## PROS1, Vitamin K-dependent protein S in Homo sapiens [P07225] (entries 1 to 205 of 410)

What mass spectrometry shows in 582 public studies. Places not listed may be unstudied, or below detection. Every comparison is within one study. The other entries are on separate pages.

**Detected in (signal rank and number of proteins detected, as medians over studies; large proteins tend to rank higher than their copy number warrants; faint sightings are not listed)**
* exhaled breath condensate — no. 53 of 270 (1 study)
* intervertebral disc — no. 120 of 1400 (1 study)
* infected red blood cells (Plasmodium falciparum with Homo sapiens) — no. 150 of 1900 (1 study)
* exhaled breath condensate (Homo sapiens with Mycobacterium tuberculosis) — no. 59 of 240 (1 study)
* mural thrombus — no. 170 of 1700 (1 study)
* surgical drain fluid — no. 170 of 1700 (1 study)
* platelets — no. 240 of 3100 (7 studies, 81 to 610)
* gingival crevicular fluid (Homo sapiens with microbial community) — no. 210 of 2500 (1 study)
* olfactory mucosa — no. 250 of 3300 (1 study)
* iPSC-derived midbrain progenitor cells — no. 380 of 6700 (1 study)
* drain fluid — no. 180 of 1500 (1 study)
* carotid artery — no. 230 of 2200 (1 study)
* platelet-rich fibrin — no. 70 of 180 (1 study)
* cerebrospinal fluid — no. 140 of 680 (34 studies, middle half 100 to 160)
* amniotic fluid — no. 220 of 1700 (2 studies, 180 to 250)
* pancreatic β-like cell spheroids — no. 260 of 2400 (1 study)
* blood serum — no. 100 of 320 (34 studies, middle half 85 to 120)
* intervertebral disc (Homo sapiens with Mycobacterium tuberculosis) — no. 210 of 1400 (1 study)
* synovial fluid — no. 100 of 310 (3 studies, 96 to 120)
* blood plasma — no. 100 of 320 (75 studies, middle half 87 to 120)
* wound fluid — no. 160 of 750 (1 study)
* SK-MEL-239 cells — no. 400 of 4700 (1 study)
* cerebral thrombus — no. 140 of 530 (1 study)
* carotid atherosclerotic plaque — no. 340 of 3000 (2 studies, 130 to 540)
* blood platelets — no. 330 of 2600 (4 studies, 230 to 570)
* thrombus — no. 280 of 1800 (2 studies, 220 to 340)
* follicular fluid — no. 160 of 590 (2 studies, 140 to 190)
* blood — no. 220 of 950 (3 studies, 180 to 900)
* dermal interstitial fluid — no. 150 of 480 (1 study)
* OMM2.3 cells — no. 410 of 3300 (1 study)
* cord blood plasma — no. 89 of 150 (1 study)
* aqueous humor — no. 200 of 740 (6 studies, 130 to 270)
* vitreous humor — no. 190 of 600 (4 studies, 100 to 260)
* seroma fluid — no. 120 of 210 (1 study)
* nucleus pulposus — no. 240 of 830 (1 study)
* sonicate fluid — no. 360 of 1900 (2 studies, 220 to 500)
* blood plasma (Homo sapiens with Severe acute respiratory syndrome coronavirus 2) — no. 140 of 290 (1 study)
* skull — no. 550 of 4200 (2 studies, 230 to 870)
* bronchoalveolar lavage fluid — no. 380 of 1800 (5 studies, 230 to 980)
* kidney stone — no. 190 of 400 (1 study)
* gingival crevicular fluid — no. 280 of 880 (1 study)
* UPMM3 cells — no. 580 of 3200 (1 study)
* 3D intestinal model — no. 340 of 1100 (1 study)
* mitral valve — no. 590 of 3000 (1 study)
* thoracic aorta — no. 910 of 6800 (1 study)
* skull bone marrow — no. 760 of 4300 (1 study)
* NP/inner annulus fibrosus — no. 360 of 990 (1 study)
* aortic valve — no. 730 of 3800 (1 study)
* meninges — no. 650 of 2800 (2 studies, 400 to 900)
* synovial membrane — no. 1000 of 7000 (1 study)
* pleura — no. 930 of 5500 (1 study)
* UPMM2 cells — no. 690 of 3000 (1 study)
* peripheral blood mononuclear cells — no. 1000 of 6300 (3 studies, 650 to 2600)
* inner annulus fibrosus — no. 410 of 970 (1 study)
* femoral artery — no. 820 of 3600 (1 study)
* colon organoids — no. 1200 of 7500 (1 study)
* bronchoalveolar lavage fluid (Homo sapiens with Severe acute respiratory syndrome coronavirus 2) — no. 370 of 720 (1 study)
* bile — no. 610 of 2000 (2 studies, 520 to 710)
* nasal secretions — no. 520 of 1400 (1 study)
* liver spheroids — no. 1200 of 5900 (1 study)
* pelvis — no. 1200 of 5400 (1 study)
* prostate — no. 1100 of 4700 (2 studies, 950 to 1300)
* ECRF24 cells — no. 940 of 3300 (1 study)
* 3D intestinal model (Homo sapiens with Entamoeba histolytica) — no. 580 of 1200 (1 study)
* uterine fluid — no. 840 of 2400 (1 study)
* iPSC-derived cardioids — no. 1200 of 4600 (1 study)
* Burkitt lymphoma tumor — no. 1200 of 4900 (1 study)
* lymph node perfusate — no. 670 of 1500 (1 study)
* right atrium — no. 1300 of 5200 (2 studies, 1200 to 1400)
* colon — no. 1200 of 4600 (4 studies, 220 to 2200)
* glioblastoma — no. 1200 of 4300 (2 studies)
* metastatic pancreatic ductal adenocarcinoma tumor — no. 1500 of 7000 (1 study)
* infrarenal aorta — no. 880 of 2300 (1 study)
* placenta barrier model — no. 1600 of 7000 (1 study)
* interventricular septum — no. 1400 of 5400 (1 study)
* lymph node — no. 860 of 2000 (1 study)
* liver metastasis — no. 1600 of 7000 (1 study)
* left atrium — no. 1400 of 5300 (1 study)
* subcutaneous adipose tissue — no. 1400 of 4800 (2 studies, 1200 to 1500)
* pancreatic tumor — no. 1700 of 7600 (3 studies, 1000 to 2700)
* leukocytes — no. 610 of 880 (1 study)
* visceral adipose tissue — no. 1000 of 2500 (1 study)
* adrenal medulla — no. 1100 of 2400 (1 study)
* occipital artery — no. 1500 of 4200 (1 study)
* stem cell-derived cardiomyocyte aggregates — no. 1500 of 4000 (1 study)
* breast — no. 1200 of 2600 (5 studies, 700 to 3900)
* monocytes — no. 1300 of 3000 (1 study)
* head and neck squamous cell carcinoma tumor — no. 2300 of 9200 (1 study)
* vertebra — no. 1800 of 5700 (1 study)
* trigeminal ganglion — no. 1100 of 2300 (1 study)
* thyroid gland — no. 1500 of 4100 (2 studies, 1200 to 1900)
* sputum — no. 940 of 1500 (2 studies, 240 to 1600)
* SK-MEL-28 cells — no. 2500 of 11000 (1 study)
* ovary — no. 1200 of 2300 (1 study)
* retinal pigment epithelium — no. 2100 of 7100 (1 study)
* cardiac organoids — no. 1800 of 5200 (2 studies, 1600 to 2100)
* outer annulus fibrosus — no. 990 of 1500 (1 study)
* naive T cells — no. 1900 of 5400 (1 study)
* myocardium — no. 2000 of 6000 (1 study)
* LS180 cells — no. 2800 of 11000 (1 study)
* blood neutrophils — no. 1500 of 3000 (2 studies, 1100 to 1800)
* kidney — no. 1600 of 3700 (2 studies, 940 to 2300)
* choroid plexus organoids — no. 2100 of 6300 (1 study)
* heart — no. 1700 of 4200 (3 studies, 1600 to 2200)
* colon submucosa/wall — no. 1500 of 3000 (1 study)
* skin — no. 1600 of 3400 (9 studies, middle half 820 to 2100)
* lung — no. 1500 of 3200 (8 studies, middle half 1200 to 1700)
* lung tumor — no. 2100 of 5700 (4 studies, 1400 to 3400)
* iPSC-derived astrocytes — no. 2200 of 6100 (2 studies, 2000 to 2400)
* thyroid — no. 1300 of 1900 (3 studies, 860 to 1300)
* HEL92.1.7 cells — no. 2200 of 5800 (1 study)
* medulloblastoma — no. 2600 of 8200 (1 study)
* iPSC-derived retinal pigment epithelium — no. 2500 of 7600 (1 study)
* tear fluid — no. 1600 of 3100 (3 studies, 1500 to 2000)
* ovarian carcinoma — no. 1900 of 4400 (1 study)
* colorectal tumor — no. 2600 of 8000 (2 studies, 2000 to 3200)
* pancreatic stroma — no. 2100 of 5300 (1 study)
* medulloblastoma tumor — no. 2600 of 8300 (1 study)
* hepatocytes — no. 2100 of 5100 (1 study)
* craniopharyngioma — no. 1700 of 3600 (1 study)
* pancreatic tumor stroma — no. 1300 of 1900 (1 study)
* left ventricle — no. 2200 of 5600 (4 studies, 1800 to 2600)
* VL-17A cells — no. 2300 of 6100 (1 study)
* kidney tubulointerstitium — no. 2500 of 6800 (1 study)
* tonsil — no. 1400 of 2200 (1 study)
* Huh7 cells (Homo sapiens with MERS coronavirus) — no. 2500 of 6900 (1 study)
* ovarian tumor — no. 2700 of 7300 (3 studies, 2400 to 4000)
* muscle-tendon tissue — no. 1700 of 3000 (1 study)
* melanoma — no. 2700 of 7300 (3 studies, 2300 to 3400)
* Huh7 cells (Homo sapiens with SARS coronavirus) — no. 2500 of 6500 (1 study)
* Huh7 cells (Homo sapiens with Severe acute respiratory syndrome coronavirus 2) — no. 2800 of 7600 (1 study)
* left ventricle myocardium — no. 1700 of 2700 (2 studies, 1500 to 1800)
* stratum corneum — no. 1900 of 3500 (1 study)
* Huh7 cells — no. 2900 of 7900 (6 studies, 2000 to 4900)
* vertebra bone marrow — no. 2400 of 5400 (1 study)
* bile duct — no. 2200 of 4600 (1 study)
* esophagus — no. 2600 of 5900 (2 studies, 2000 to 3100)
* anus — no. 1700 of 2600 (1 study)
* HUVEC — no. 2500 of 5400 (2 studies, 1000 to 4000)
* hepatocyte spheroids — no. 1900 of 3100 (2 studies, 1700 to 2100)
* T cells — no. 2200 of 4000 (1 study)
* urinary bladder — no. 2300 of 4600 (1 study)
* temporal artery — no. 2200 of 4200 (1 study)
* U-87 MG cells — no. 1800 of 2500 (1 study)
* liver — no. 2400 of 4900 (15 studies, middle half 2100 to 2800)
* gingival fibroblasts (Homo sapiens with Human alphaherpesvirus 1) — no. 2500 of 5200 (1 study)
* colon mucosa — no. 2500 of 4600 (2 studies, 2400 to 2500)
* midbrain organoids — no. 2900 of 6300 (1 study)
* MDA-MB-468 cells — no. 4000 of 11000 (1 study)
* A2780 cells — no. 3000 of 6100 (2 studies, 1600 to 4400)
* HepG2 cells — no. 3400 of 7700 (11 studies, middle half 3100 to 4100)
* right atrial appendage — no. 2500 of 3900 (1 study)
* paraganglioma — no. 2400 of 3500 (1 study)
* GP2d cells — no. 3300 of 6700 (1 study)
* H460 cells — no. 3300 of 6500 (1 study)
* adrenal gland — no. 3400 of 6900 (2 studies, 3000 to 3800)
* HCT116 cells — no. 3900 of 9000 (2 studies, 440 to 7400)
* MIA PaCa-2 cells — no. 3900 of 8600 (1 study)
* cerebral organoids — no. 3500 of 6900 (2 studies, 1900 to 5100)
* oral squamous cell carcinoma — no. 2900 of 4600 (1 study)
* 293T cells (Homo sapiens with Severe acute respiratory syndrome coronavirus 2) — no. 3700 of 7600 (1 study)
* pelvis bone marrow — no. 3200 of 5500 (1 study)
* breast tumor — no. 3200 of 5400 (2 studies, 2200 to 4100)
* cortical organoids — no. 3000 of 4900 (1 study)
* SW1463 cells — no. 4000 of 8600 (1 study)
* pancreatic neuroendocrine neoplasm — no. 3600 of 7000 (1 study)
* THP-1 cells — no. 3200 of 5500 (2 studies, 3100 to 3400)
* 293T cells — no. 3800 of 7600 (1 study)
* iPSC-derived cardiomyocytes — no. 3500 of 6300 (4 studies, 1500 to 6100)
* NB1 cells — no. 3600 of 6700 (1 study)
* dermal fibroblasts — no. 3400 of 5800 (3 studies, 3300 to 5500)
* high-grade glioma — no. 3000 of 4600 (1 study)
* anterior lens capsule — no. 3300 of 5500 (1 study)
* kidney tubules — no. 3200 of 5000 (1 study)
* soleus muscle — no. 3400 of 5800 (1 study)
* kidney cortex — no. 3600 of 6200 (1 study)
* MEL202 R625G-DEG cells — no. 4100 of 7900 (1 study)
* TT cells — no. 4200 of 8100 (1 study)
* HEL cells — no. 3500 of 5500 (1 study)
* BE(2)-C cells — no. 4100 of 7400 (1 study)
* ARPE-19 cells — no. 4300 of 8300 (1 study)
* THP-1 macrophages (Homo sapiens with Vaccinia virus) — no. 4000 of 7200 (1 study)
* iPSC-derived neural cells — no. 4300 of 8300 (1 study)
* exocrine pancreas parenchyma — no. 3700 of 5900 (1 study)
* HEK293 cells — no. 4800 of 9900 (2 studies, 3700 to 5900)
* iPSC-derived neurons — no. 4200 of 7400 (2 studies, 3500 to 4900)
* K562 cells — no. 4200 of 7300 (7 studies, 3100 to 5300)
* hESC-derived organoids — no. 4300 of 7200 (1 study)
* THP-1 macrophages — no. 4100 of 6300 (2 studies, 3300 to 4900)
* RKO cells — no. 4400 of 7300 (1 study)
* A549 cells — no. 4600 of 7900 (2 studies, 3100 to 6200)
* pancreas — no. 4200 of 6200 (1 study)
* proximal tubular epithelial cells — no. 4400 of 6400 (1 study)
* brain — no. 4400 of 6300 (1 study)
* H441 cells — no. 5000 of 7700 (2 studies, 4700 to 5200)
* U937 cells — no. 4800 of 7300 (1 study)
* PC-3 cells — no. 5400 of 9000 (1 study)
* iPSC-derived dopaminergic neurons — no. 5300 of 8800 (1 study)
* SH-SY5Y cells — no. 5000 of 7500 (1 study)
* lymphoma cell lines — no. 6000 of 9100 (1 study)
* 1321N1 cells — no. 6900 of 11000 (1 study)

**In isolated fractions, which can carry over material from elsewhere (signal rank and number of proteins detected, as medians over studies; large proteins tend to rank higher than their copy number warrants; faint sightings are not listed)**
* iPSC-derived astrocytes, culture medium — no. 37 of 3100 (1 study)
* platelets, secretome — no. 42 of 1900 (1 study)
* blood plasma, extracellular vesicles — no. 51 of 820 (12 studies, middle half 33 to 90)
* platelet releasate, secreted proteins — no. 24 of 170 (1 study)